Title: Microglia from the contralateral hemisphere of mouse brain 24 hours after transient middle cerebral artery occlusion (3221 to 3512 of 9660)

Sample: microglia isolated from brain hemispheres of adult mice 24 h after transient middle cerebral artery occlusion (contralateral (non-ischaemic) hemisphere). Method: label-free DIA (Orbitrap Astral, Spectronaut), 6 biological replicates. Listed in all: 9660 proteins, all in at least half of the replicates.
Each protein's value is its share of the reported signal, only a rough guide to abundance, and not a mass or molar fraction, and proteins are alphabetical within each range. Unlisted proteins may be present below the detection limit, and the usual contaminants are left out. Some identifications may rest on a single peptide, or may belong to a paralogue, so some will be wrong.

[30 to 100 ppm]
{"Gene": "Adpgk", "Name": "ADP-dependent glucokinase"}
{"Gene": "Ago1", "Name": "Protein argonaute-1"}
{"Gene": "Alg9", "Name": "Alpha-1,2-mannosyltransferase ALG9"}
{"Gene": "Amy1", "Name": "Alpha-amylase 1"}
{"Gene": "Ankrd13a", "Name": "Ankyrin repeat domain-containing protein 13A"}
{"Gene": "Apom", "Name": "Apolipoprotein M"}
{"Gene": "Arfgap2", "Name": "ADP-ribosylation factor GTPase-activating protein 2"}
{"Gene": "Arln", "Name": "Sarcoplasmic/endoplasmic reticulum calcium ATPase regulator ARLN"}
{"Gene": "Ash2l", "Name": "Set1/Ash2 histone methyltransferase complex subunit ASH2"}
{"Gene": "Atp2b4", "Name": "Plasma membrane calcium-transporting ATPase 4"}
{"Gene": "Babam1", "Name": "BRISC and BRCA1-A complex member 1"}
{"Gene": "Baiap2", "Name": "BAR/IMD domain-containing adapter protein 2"}
{"Gene": "Bcap29", "Name": "B-cell receptor-associated protein 29"}
{"Gene": "Bpgm", "Name": "Bisphosphoglycerate mutase"}
{"Gene": "Brcc3", "Name": "Lys-63-specific deubiquitinase BRCC36"}
{"Gene": "Brcc3dc", "Name": "Lys-63-specific deubiquitinase BRCC36-like"}
{"Gene": "Ca12", "Name": "Carbonic anhydrase 12"}
{"Gene": "Cars1", "Name": "Cysteine--tRNA ligase, cytoplasmic"}
{"Gene": "Cask", "Name": "Peripheral plasma membrane protein CASK"}
{"Gene": "Casp6", "Name": "Caspase-6"}
{"Gene": "Ccdc6", "Name": "Coiled-coil domain-containing protein 6"}
{"Gene": "Ccdc88b", "Name": "Coiled-coil domain-containing protein 88B"}
{"Gene": "Cd59a", "Name": "CD59A glycoprotein"}
{"Gene": "Cd81", "Name": "CD81 antigen"}
{"Gene": "Cd93", "Name": "Complement component C1q receptor"}
{"Gene": "Cdc42bpb", "Name": "Serine/threonine-protein kinase MRCK beta"}
{"Gene": "Cds1", "Name": "Phosphatidate cytidylyltransferase 1"}
{"Gene": "Cfap20", "Name": "Cilia- and flagella-associated protein 20"}
{"Gene": "Chmp5", "Name": "Charged multivesicular body protein 5"}
{"Gene": "Chp1", "Name": "Calcineurin B homologous protein 1"}
{"Gene": "Cic", "Name": "Protein capicua homolog"}
{"Gene": "Clcc1", "Name": "Chloride channel CLIC-like protein 1"}
{"Gene": "Cope", "Name": "Coatomer subunit epsilon"}
{"Gene": "Crnkl1", "Name": "Crooked neck-like protein 1"}
{"Gene": "Ctnnbl1", "Name": "Beta-catenin-like protein 1"}
{"Gene": "Ctps2", "Name": "CTP synthase 2"}
{"Gene": "Cul4a", "Name": "Cullin-4A"}
{"Gene": "Cx3cl1", "Name": "Fractalkine"}
{"Gene": "Derl1", "Name": "Derlin-1"}
{"Gene": "Dffa", "Name": "DNA fragmentation factor subunit alpha"}
{"Gene": "Dido1", "Name": "Death-inducer obliterator 1"}
{"Gene": "Dpm1", "Name": "Dolichol-phosphate mannosyltransferase subunit 1"}
{"Gene": "Eif4g3", "Name": "Eukaryotic translation initiation factor 4 gamma 3"}
{"Gene": "Emc10", "Name": "ER membrane protein complex subunit 10"}
{"Gene": "Emg1", "Name": "Ribosomal RNA small subunit methyltransferase NEP1"}
{"Gene": "Enpep", "Name": "Glutamyl aminopeptidase"}
{"Gene": "Ergic3", "Name": "Endoplasmic reticulum-Golgi intermediate compartment protein 3"}
{"Gene": "Exosc1", "Name": "Exosome complex component CSL4"}
{"Gene": "Exosc4", "Name": "Exosome complex component RRP41"}
{"Gene": "Exosc5", "Name": "Exosome complex component RRP46"}
{"Gene": "Extl2", "Name": "Exostosin-like 2"}
{"Gene": "Fam136a", "Name": "Protein FAM136A"}
{"Gene": "Fndc3a", "Name": "Fibronectin type-III domain-containing protein 3A"}
{"Gene": "Fxn", "Name": "Frataxin, mitochondrial"}
{"Gene": "Gemin5", "Name": "Gem-associated protein 5"}
{"Gene": "Ggt5", "Name": "Glutathione hydrolase 5 proenzyme"}
{"Gene": "Golga5", "Name": "Golgin subfamily A member 5"}
{"Gene": "Gtf3c1", "Name": "General transcription factor 3C polypeptide 1"}
{"Gene": "Gvin1", "Name": "Interferon-induced very large GTPase 1"}
{"Gene": "Hacd3", "Name": "Very-long-chain (3R)-3-hydroxyacyl-CoA dehydratase 3"}
{"Gene": "Hgs", "Name": "Hepatocyte growth factor-regulated tyrosine kinase substrate"}
{"Gene": "Hkdc1", "Name": "Hexokinase HKDC1"}
{"Gene": "Hook3", "Name": "Protein Hook homolog 3"}
{"Gene": "Hsbp1", "Name": "Heat shock factor-binding protein 1"}
{"Gene": "Icam1", "Name": "Intercellular adhesion molecule 1"}
{"Gene": "Idi1", "Name": "Isopentenyl-diphosphate Delta-isomerase 1"}
{"Gene": "Ints1", "Name": "Integrator complex subunit 1"}
{"Gene": "Jagn1", "Name": "Protein jagunal homolog 1"}
{"Gene": "Kank3", "Name": "KN motif and ankyrin repeat domain-containing protein 3"}
{"Gene": "Kdm1a", "Name": "Lysine-specific histone demethylase 1A"}
{"Gene": "Ly6e", "Name": "Lymphocyte antigen 6E"}
{"Gene": "Lztfl1", "Name": "Leucine zipper transcription factor-like protein 1"}
{"Gene": "Mark1", "Name": "Serine/threonine-protein kinase MARK1"}
{"Gene": "Mettl26", "Name": "Methyltransferase-like 26"}
{"Gene": "Mfap3", "Name": "Microfibril-associated glycoprotein 3"}
{"Gene": "Mitf", "Name": "Microphthalmia-associated transcription factor"}
{"Gene": "Mlycd", "Name": "Malonyl-CoA decarboxylase, mitochondrial"}
{"Gene": "Mob4", "Name": "MOB-like protein phocein"}
{"Gene": "Mrfap1", "Name": "MORF4 family-associated protein 1"}
{"Gene": "Mrps30", "Name": "Large ribosomal subunit protein mL65"}
{"Gene": "Mtcl3", "Name": "Microtubule cross-linking factor 3"}
{"Gene": "Myo1b", "Name": "Unconventional myosin-Ib"}
{"Gene": "Ncam1", "Name": "Neural cell adhesion molecule 1"}
{"Gene": "Nceh1", "Name": "Neutral cholesterol ester hydrolase 1"}
{"Gene": "Ndrg3", "Name": "Protein NDRG3"}
{"Gene": "Ndufaf2", "Name": "NADH dehydrogenase [ubiquinone] 1 alpha subcomplex assembly factor 2"}
{"Gene": "Nfu1", "Name": "NFU1 iron-sulfur cluster scaffold homolog, mitochondrial"}
{"Gene": "Nipal3", "Name": "NIPA-like protein 3"}
{"Gene": "Nit2", "Name": "Omega-amidase NIT2"}
{"Gene": "Npc1", "Name": "NPC intracellular cholesterol transporter 1"}
{"Gene": "Nqo2", "Name": "Ribosyldihydronicotinamide dehydrogenase [quinone]"}
{"Gene": "Nudcd3", "Name": "NudC domain-containing protein 3"}
{"Gene": "Nudt10/Nudt11", "Name": "Diphosphoinositol polyphosphate phosphohydrolase 3-alpha"}
{"Gene": "Nup107", "Name": "Nuclear pore complex protein Nup107"}
{"Gene": "Paip2", "Name": "Polyadenylate-binding protein-interacting protein 2"}
{"Gene": "Parp3", "Name": "Protein mono-ADP-ribosyltransferase PARP3"}
{"Gene": "Pex14", "Name": "Peroxisomal membrane protein PEX14"}
{"Gene": "Pfdn5", "Name": "Prefoldin subunit 5"}
{"Gene": "Pfkfb4", "Name": "6-phosphofructo-2-kinase/fructose-2,6-bisphosphatase 4"}
{"Gene": "Pfn3", "Name": "Profilin-3"}
{"Gene": "Pglyrp1", "Name": "Peptidoglycan recognition protein 1"}
{"Gene": "Pgm3", "Name": "Phosphoacetylglucosamine mutase"}
{"Gene": "Plrg1", "Name": "Pleiotropic regulator 1"}
{"Gene": "Polm", "Name": "DNA-directed DNA/RNA polymerase mu"}
{"Gene": "Polr2k", "Name": "DNA-directed RNA polymerases I, II, and III subunit RPABC4"}
{"Gene": "Ppip5k2", "Name": "Inositol hexakisphosphate and diphosphoinositol-pentakisphosphate kinase 2"}
{"Gene": "Ppp1r35", "Name": "Protein phosphatase 1 regulatory subunit 35"}
{"Gene": "Ppwd1", "Name": "Peptidylprolyl isomerase domain and WD repeat-containing protein 1"}
{"Gene": "Prkaa1", "Name": "5'-AMP-activated protein kinase catalytic subunit alpha-1"}
{"Gene": "Prkag1", "Name": "5'-AMP-activated protein kinase subunit gamma-1"}
{"Gene": "Prmt9", "Name": "Protein arginine N-methyltransferase 9"}
{"Gene": "Prpf3", "Name": "U4/U6 small nuclear ribonucleoprotein Prp3"}
{"Gene": "Prr32", "Name": "Proline-rich protein 32"}
{"Gene": "Ptk2b", "Name": "Protein-tyrosine kinase 2-beta"}
{"Gene": "Ptpn23", "Name": "Tyrosine-protein phosphatase non-receptor type 23"}
{"Gene": "Pum2", "Name": "Pumilio homolog 2"}
{"Gene": "Q6PIU9", "Name": "Uncharacterized protein FLJ45252 homolog"}
{"Gene": "Qars1", "Name": "Glutamine--tRNA ligase"}
{"Gene": "Rab24", "Name": "Ras-related protein Rab-24"}
{"Gene": "Rabl6", "Name": "Rab-like protein 6"}
{"Gene": "Rbm39", "Name": "RNA-binding protein 39"}
{"Gene": "Rdh14", "Name": "Retinol dehydrogenase 14"}
{"Gene": "Reps1", "Name": "RalBP1-associated Eps domain-containing protein 1"}
{"Gene": "Rev3l", "Name": "DNA polymerase zeta catalytic subunit"}
{"Gene": "Rheb", "Name": "GTP-binding protein Rheb"}
{"Gene": "Rnaseh2a", "Name": "Ribonuclease H2 subunit A"}
{"Gene": "Ros1", "Name": "Proto-oncogene tyrosine-protein kinase ROS"}
{"Gene": "Rpl10", "Name": "Large ribosomal subunit protein uL16"}
{"Gene": "Rpl37a", "Name": "Large ribosomal subunit protein eL43"}
{"Gene": "Rsph9", "Name": "Radial spoke head protein 9 homolog"}
{"Gene": "Rtp4", "Name": "Receptor-transporting protein 4"}
{"Gene": "Ryr2", "Name": "Ryanodine receptor 2"}
{"Gene": "Saraf", "Name": "Store-operated calcium entry-associated regulatory factor"}
{"Gene": "Scarf1", "Name": "Scavenger receptor class F member 1"}
{"Gene": "Sccpdh", "Name": "Saccharopine dehydrogenase-like oxidoreductase"}
{"Gene": "Sdc3", "Name": "Syndecan-3"}
{"Gene": "Seh1l", "Name": "Nucleoporin SEH1"}
{"Gene": "Sh3bgrl2", "Name": "SH3 domain-binding glutamic acid-rich-like protein 2"}
{"Gene": "Skic8", "Name": "Superkiller complex protein 8"}
{"Gene": "Slc29a3", "Name": "Equilibrative nucleoside transporter 3"}
{"Gene": "Slc35e3", "Name": "Solute carrier family 35 member E3"}
{"Gene": "Slc37a2", "Name": "Glucose-6-phosphate exchanger SLC37A2"}
{"Gene": "Slc38a10", "Name": "Solute carrier family 38 member 10"}
{"Gene": "Slc6a20a", "Name": "Sodium- and chloride-dependent transporter XTRP3A"}
{"Gene": "Ss18", "Name": "Protein SSXT"}
{"Gene": "Ssx2ip", "Name": "Afadin- and alpha-actinin-binding protein"}
{"Gene": "Stxbp6", "Name": "Syntaxin-binding protein 6"}
{"Gene": "Susd3", "Name": "Sushi domain-containing protein 3"}
{"Gene": "Tbl1xr1", "Name": "F-box-like/WD repeat-containing protein TBL1XR1"}
{"Gene": "Tent2", "Name": "Poly(A) RNA polymerase GLD2"}
{"Gene": "Tfip11", "Name": "Tuftelin-interacting protein 11"}
{"Gene": "Tgfb1i1", "Name": "Transforming growth factor beta-1-induced transcript 1 protein"}
{"Gene": "Thada", "Name": "tRNA (32-2'-O)-methyltransferase regulator THADA"}
{"Gene": "Tlr3", "Name": "Toll-like receptor 3"}
{"Gene": "Tmem175", "Name": "Endosomal/lysosomal proton channel TMEM175"}
{"Gene": "Tmsb4x", "Name": "Thymosin beta-4"}
{"Gene": "Top1", "Name": "DNA topoisomerase 1"}
{"Gene": "Trappc6b", "Name": "Trafficking protein particle complex subunit 6B"}
{"Gene": "Trappc9", "Name": "Trafficking protein particle complex subunit 9"}
{"Gene": "Uaca", "Name": "Uveal autoantigen with coiled-coil domains and ankyrin repeats"}
{"Gene": "Ubqln4", "Name": "Ubiquilin-4"}
{"Gene": "Ushbp1", "Name": "Harmonin-binding protein USHBP1"}
{"Gene": "Vsnl1", "Name": "Visinin-like protein 1"}
{"Gene": "Xylt1", "Name": "Xylosyltransferase 1"}
{"Gene": "Zeb2", "Name": "Zinc finger E-box-binding homeobox 2"}
{"Gene": "Znf276", "Name": "Zinc finger protein 276"}

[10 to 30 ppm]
{"Symbol": "Aak1", "Description": "AP2-associated protein kinase 1"}
{"Symbol": "Aamdc", "Description": "Mth938 domain-containing protein"}
{"Symbol": "Abhd6", "Description": "Monoacylglycerol lipase ABHD6"}
{"Symbol": "Adi1", "Description": "Acireductone dioxygenase"}
{"Symbol": "Ado", "Description": "2-aminoethanethiol dioxygenase"}
{"Symbol": "Ahctf1", "Description": "Protein ELYS"}
{"Symbol": "Arhgef18", "Description": "Rho guanine nucleotide exchange factor 18"}
{"Symbol": "Aspscr1", "Description": "Tether containing UBX domain for GLUT4"}
{"Symbol": "Atp8a2", "Description": "Phospholipid-transporting ATPase IB"}
{"Symbol": "Azi2", "Description": "5-azacytidine-induced protein 2"}
{"Symbol": "Bccip", "Description": "BRCA2 and CDKN1A-interacting protein"}
{"Symbol": "Bhmt", "Description": "Betaine--homocysteine S-methyltransferase 1"}
{"Symbol": "Bles03", "Description": "UPF0696 protein C11orf68 homolog"}
{"Symbol": "Bloc1s1", "Description": "Biogenesis of lysosome-related organelles complex 1 subunit 1"}
{"Symbol": "Bnip1", "Description": "Vesicle transport protein SEC20"}
{"Symbol": "Bpnt2", "Description": "Golgi-resident adenosine 3',5'-bisphosphate 3'-phosphatase"}
{"Symbol": "Brsk2", "Description": "Serine/threonine-protein kinase BRSK2"}
{"Symbol": "Btd", "Description": "Biotinidase"}
{"Symbol": "C1qtnf5", "Description": "Complement C1q tumor necrosis factor-related protein 5"}
{"Symbol": "Calml4", "Description": "Calmodulin-like protein 4"}
{"Symbol": "Capn1", "Description": "Calpain-1 catalytic subunit"}
{"Symbol": "Capn8", "Description": "Calpain-8"}
{"Symbol": "Cd48", "Description": "CD48 antigen"}
{"Symbol": "Cebpa", "Description": "CCAAT/enhancer-binding protein alpha"}
{"Symbol": "Cend1", "Description": "Cell cycle exit and neuronal differentiation protein 1"}
{"Symbol": "Cers2", "Description": "Ceramide synthase 2"}
{"Symbol": "Cmc1", "Description": "COX assembly mitochondrial protein homolog"}
{"Symbol": "Col11a1", "Description": "Collagen alpha-1(XI) chain"}
{"Symbol": "Cops7b", "Description": "COP9 signalosome complex subunit 7b"}
{"Symbol": "Cox4i2", "Description": "Cytochrome c oxidase subunit 4 isoform 2, mitochondrial"}
{"Symbol": "Cul2", "Description": "Cullin-2"}
{"Symbol": "Cwc22", "Description": "Pre-mRNA-splicing factor CWC22 homolog"}
{"Symbol": "Def6", "Description": "Differentially expressed in FDCP 6"}
{"Symbol": "Dgcr8", "Description": "Microprocessor complex subunit DGCR8"}
{"Symbol": "Dnal4", "Description": "Dynein axonemal light chain 4"}
{"Symbol": "Echdc1", "Description": "Ethylmalonyl-CoA decarboxylase"}
{"Symbol": "Eipr1", "Description": "EARP and GARP complex-interacting protein 1"}
{"Symbol": "Eri3", "Description": "ERI1 exoribonuclease 3"}
{"Symbol": "Etv6", "Description": "Transcription factor ETV6"}
{"Symbol": "Exoc8", "Description": "Exocyst complex component 8"}
{"Symbol": "Fdx1", "Description": "Adrenodoxin, mitochondrial"}
{"Symbol": "Flii", "Description": "Protein flightless-1 homolog"}
{"Symbol": "Fn3krp", "Description": "Ketosamine-3-kinase"}
{"Symbol": "Fnbp4", "Description": "Formin-binding protein 4"}
{"Symbol": "Fnta", "Description": "Protein farnesyltransferase/geranylgeranyltransferase type-1 subunit alpha"}
{"Symbol": "Fto", "Description": "Alpha-ketoglutarate-dependent dioxygenase FTO"}
{"Symbol": "Gatb", "Description": "Glutamyl-tRNA(Gln) amidotransferase subunit B, mitochondrial"}
{"Symbol": "Gfer", "Description": "FAD-linked sulfhydryl oxidase ALR"}
{"Symbol": "Gnai1", "Description": "Guanine nucleotide-binding protein G(i) subunit alpha-1"}
{"Symbol": "Gpr183", "Description": "G-protein coupled receptor 183"}
{"Symbol": "Grap", "Description": "GRB2-related adapter protein"}
{"Symbol": "Gys1", "Description": "Glycogen [starch] synthase, muscle"}
{"Symbol": "Hdac5", "Description": "Histone deacetylase 5"}
{"Symbol": "Hebp1", "Description": "Heme-binding protein 1"}
{"Symbol": "Hexim1", "Description": "Protein HEXIM1"}
{"Symbol": "Hgsnat", "Description": "Heparan-alpha-glucosaminide N-acetyltransferase"}
{"Symbol": "Irf2bp1", "Description": "Interferon regulatory factor 2-binding protein 1"}
{"Symbol": "Irf3", "Description": "Interferon regulatory factor 3"}
{"Symbol": "Iws1", "Description": "Protein IWS1 homolog"}
{"Symbol": "Kat7", "Description": "Histone acetyltransferase KAT7"}
{"Symbol": "Klf2", "Description": "Krueppel-like factor 2"}
{"Symbol": "Kras", "Description": "GTPase KRas"}
{"Symbol": "Lemd2", "Description": "LEM domain-containing protein 2"}
{"Symbol": "Lgalsl", "Description": "Galectin-related protein"}
{"Symbol": "Lst1", "Description": "Leukocyte-specific transcript 1 protein"}
{"Symbol": "Med27", "Description": "Mediator of RNA polymerase II transcription subunit 27"}
{"Symbol": "Metap1", "Description": "Methionine aminopeptidase 1"}
{"Symbol": "Mlf2", "Description": "Myeloid leukemia factor 2"}
{"Symbol": "Mob2", "Description": "MOB kinase activator 2"}
{"Symbol": "Mrpl16", "Description": "Large ribosomal subunit protein uL16m"}
{"Symbol": "Mt1", "Description": "Metallothionein-1"}
{"Symbol": "Nfkb1", "Description": "Nuclear factor NF-kappa-B p105 subunit"}
{"Symbol": "Nhlrc2", "Description": "NHL repeat-containing protein 2"}
{"Symbol": "Nhp2", "Description": "H/ACA ribonucleoprotein complex subunit 2"}
{"Symbol": "Nudt14", "Description": "Uridine diphosphate glucose pyrophosphatase NUDT14"}
{"Symbol": "Nup160", "Description": "Nuclear pore complex protein Nup160"}
{"Symbol": "Ogn", "Description": "Mimecan"}
{"Symbol": "Opa3", "Description": "Optic atrophy 3 protein homolog"}
{"Symbol": "Oplah", "Description": "5-oxoprolinase"}
{"Symbol": "Osbpl9", "Description": "Oxysterol-binding protein-related protein 9"}
{"Symbol": "Ostc", "Description": "Oligosaccharyltransferase complex subunit OSTC"}
{"Symbol": "Phactr1", "Description": "Phosphatase and actin regulator 1"}
{"Symbol": "Pik3ap1", "Description": "Phosphoinositide 3-kinase adapter protein 1"}
{"Symbol": "Pik3c3", "Description": "Phosphatidylinositol 3-kinase catalytic subunit type 3"}
{"Symbol": "Pip4k2c", "Description": "Phosphatidylinositol 5-phosphate 4-kinase type-2 gamma"}
{"Symbol": "Polr1d", "Description": "DNA-directed RNA polymerases I and III subunit RPAC2"}
{"Symbol": "Pom121", "Description": "Nuclear envelope pore membrane protein POM 121"}
{"Symbol": "Ppp1r21", "Description": "Protein phosphatase 1 regulatory subunit 21"}
{"Symbol": "Prkci", "Description": "Protein kinase C iota type"}
{"Symbol": "Pym1", "Description": "Partner of Y14 and mago"}
{"Symbol": "Rab12", "Description": "Ras-related protein Rab-12"}
{"Symbol": "Ralgps2", "Description": "Ras-specific guanine nucleotide-releasing factor RalGPS2"}
{"Symbol": "Rbp2", "Description": "Retinol-binding protein 2"}
{"Symbol": "Rhoc", "Description": "Rho-related GTP-binding protein RhoC"}
{"Symbol": "Rnf130", "Description": "E3 ubiquitin-protein ligase RNF130"}
{"Symbol": "Rragb", "Description": "Ras-related GTP-binding protein B"}
{"Symbol": "Sephs2", "Description": "Selenide, water dikinase 2"}
{"Symbol": "Slc44a2", "Description": "Choline transporter-like protein 2"}
{"Symbol": "Slfn1", "Description": "Schlafen family member 1"}
{"Symbol": "Sncb", "Description": "Beta-synuclein"}
{"Symbol": "Snph", "Description": "Syntaphilin"}
{"Symbol": "Sp100", "Description": "Nuclear autoantigen Sp-100"}
{"Symbol": "Spg7", "Description": "Mitochondrial inner membrane m-AAA protease component paraplegin"}
{"Symbol": "Spock2", "Description": "Testican-2"}
{"Symbol": "Srp9", "Description": "Signal recognition particle 9 kDa protein"}
{"Symbol": "Ss18l2", "Description": "SS18-like protein 2"}
{"Symbol": "Stag2", "Description": "Cohesin subunit SA-2"}
{"Symbol": "Stam", "Description": "Signal transducing adapter molecule 1"}
{"Symbol": "Syf2", "Description": "Pre-mRNA-splicing factor SYF2"}
{"Symbol": "Thg1l", "Description": "Probable tRNA(His) guanylyltransferase"}
{"Symbol": "Thoc7", "Description": "THO complex subunit 7 homolog"}
{"Symbol": "Timm44", "Description": "Mitochondrial import inner membrane translocase subunit TIM44"}
{"Symbol": "Tle4", "Description": "Transducin-like enhancer protein 4"}
{"Symbol": "Tmx2", "Description": "Thioredoxin-related transmembrane protein 2"}
{"Symbol": "Tpp2", "Description": "Tripeptidyl-peptidase 2"}
{"Symbol": "Trmt5", "Description": "tRNA (guanine(37)-N(1))-methyltransferase"}
{"Symbol": "Ube2r2", "Description": "Ubiquitin-conjugating enzyme E2 R2"}
{"Symbol": "Ugdh", "Description": "UDP-glucose 6-dehydrogenase"}
{"Symbol": "Unc13d", "Description": "Protein unc-13 homolog D"}
{"Symbol": "Usf2", "Description": "Upstream stimulatory factor 2"}
{"Symbol": "Vcpkmt", "Description": "Protein N-lysine methyltransferase METTL21D"}
{"Symbol": "Wdr13", "Description": "WD repeat-containing protein 13"}
{"Symbol": "Wdr26", "Description": "WD repeat-containing protein 26"}
{"Symbol": "Zc3h4", "Description": "Zinc finger CCCH domain-containing protein 4"}
{"Symbol": "Zmat2", "Description": "Zinc finger matrin-type protein 2"}
{"Symbol": "Znf592", "Description": "Zinc finger protein 592"}